== trx-2 – Thioredoxin in Pseudomonas putida ==

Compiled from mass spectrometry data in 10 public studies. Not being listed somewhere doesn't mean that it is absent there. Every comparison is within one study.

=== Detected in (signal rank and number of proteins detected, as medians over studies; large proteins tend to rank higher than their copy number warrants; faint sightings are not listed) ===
* cultured cells: #270 of 1900 (10 studies, middle half 170 to 340)

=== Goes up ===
* L-malate added to D-alanine vs D-alanine alone [engineered Pseudomonas putida KT2440 strain grown in M9 minimal medium]: 1.5x (n=3)

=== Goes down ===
* acetate vs glucose as carbon source [Pseudomonas putida KT2440 wild-type strain cultures]: 3.2x (n=3)
* glucose with acetate vs glucose alone [Pseudomonas putida KT2440 wild-type strain cultures]: 2x (n=3)
* 48 h vs 8 h in deepwell plates [Pseudomonas putida KT2440 engineered strain 2595]: 1.9x (n=3)
* acetate-evolved clone vs parental strain, both grown in 100 mM acetate [genome-reduced Pseudomonas putida KT2440 SEM1.4 cells grown on acetate minimal medium]: 2.9x (n=4)
* gacA E197K and fabB L77P double mutant vs parental strain, both grown in 100 mM acetate [genome-reduced Pseudomonas putida KT2440 SEM1.4 cells grown on acetate minimal medium]: 2.3x (n=4)